# Molecular species of phosphoinositides in mouse skeletal muscle

Skeletal muscle from perfused 8-week-old male C57BL/6J mice was frozen, powdered and extracted under acidic conditions. The phosphoinositides were methylated and analysed by supercritical fluid chromatography–tandem mass spectrometry, which separates the regioisomers of PI monophosphates and bisphosphates. In muscle, phosphoinositides take part in insulin signalling, membrane trafficking and excitation–contraction coupling.

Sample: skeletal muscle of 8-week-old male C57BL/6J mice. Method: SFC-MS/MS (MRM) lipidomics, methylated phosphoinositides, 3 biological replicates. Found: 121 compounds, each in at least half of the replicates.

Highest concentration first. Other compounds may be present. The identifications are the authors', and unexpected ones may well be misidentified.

PI 38:4
PI 40:6
PI 40:5
PI 38:3
PI 32:0
PI 38:5
PIP2(4,5) 38:4
PI 32:1
PI 34:1
PI 38:6
PI 40:4
PIP 38:4
PIP2(4,5) 38:3
PI 34:0
PI 40:7
PI 36:1
PIP2(4,5) 40:6
PIP2(4,5) 36:2
PIP2(3,5) 38:4
PIP2(4,5) 40:5
PIP 38:3
PIP 40:6
PIP2(3,4) 38:4
PIP2(4,5) 38:5
PIP 36:3
PIP 34:2
PIP2(4,5) 36:1
PIP 36:2
PIP 34:1
PIP2(4,5) 34:1
PIP2(4,5) 36:4
PI 40:3
PIP 40:5
PIP 38:5
PIP2(4,5) 34:2
PIP2(4,5) 36:3
PIP 36:4
PI 36:0
PIP2(4,5) 38:2
PIP2(4,5) 38:6
PIP2(4,5) 40:4
PIP 34:0
PIP2(3,4) 38:3
PIP2(3,5) 40:6
PIP2(3,5) 36:2
PIP2(4,5) 34:0
PIP 38:6
PIP2(3,5) 38:3
PIP 32:1
PIP 38:2
PIP 40:4
PIP2(3,4) 40:6
PIP 36:0
PIP 40:7
PIP2(3,5) 40:5
PIP 36:5
PIP2 36:2
PIP2(4,5) 40:7
PIP 32:2
PIP2 36:1
PIP2(3,5) 36:4
PIP2(3,4) 40:5
PIP2(3,5) 34:1
PIP 36:6
PIP 40:3
PIP2(4,5) 36:0
PIP2(3,4) 36:4
PIP2(4,5) 32:1
PIP2(3,5) 34:2
PIP2 34:1
PIP2(3,4) 38:5
PIP2 34:0
PIP2(3,5) 38:5
PIP2(4,5) 36:5
PIP2(4,5) 40:3
PIP2(3,5) 40:4
PIP2(3,5) 34:0
PIP2 34:2
PIP2(3,5) 38:6
PIP2(3,4) 40:4
PIP2(3,4) 38:2
PIP2(3,5) 38:2
PIP2(3,5) 36:3
PIP2(3,4) 38:6
PIP2(3,4) 36:3
PIP2(4,5) 32:2
PIP2(3,5) 40:7
PIP2(3,4) 40:7
PIP2(3,5) 32:1
PIP2 36:0
PIP3 38:4
PIP2 32:1
PIP2(3,5) 40:3
PIP2(4,5) 36:6
PIP3 40:6
PIP3 38:3
PIP2(3,5) 36:5
PIP2(3,4) 36:5
PIP3 40:7
PIP3 38:5
PIP2(3,4) 40:3
PIP3 36:4
PIP3 36:5
PIP3 36:3
PIP2(3,4) 36:6
PIP3 38:6
PIP2 32:2
PIP3 36:2
PIP3 32:1
PIP3 36:0
PIP3 34:1
PIP2(3,5) 32:2
PIP3 34:2
PIP3 36:1
PIP3 40:5
PIP3 32:0
PIP3 32:2
PIP3 36:6
PIP3 40:4
PIP3 34:0
PIP2(3,5) 36:6

Alongside PI 38:4, the polyunsaturated PI 40:6 and 40:5 are prominent, and so is PI 32:0. Among phosphorylated lipids PI(4,5)P2 38:4 is the largest, with PI(4,5)P2 40:6 also well represented. PIP3 species are among the lowest.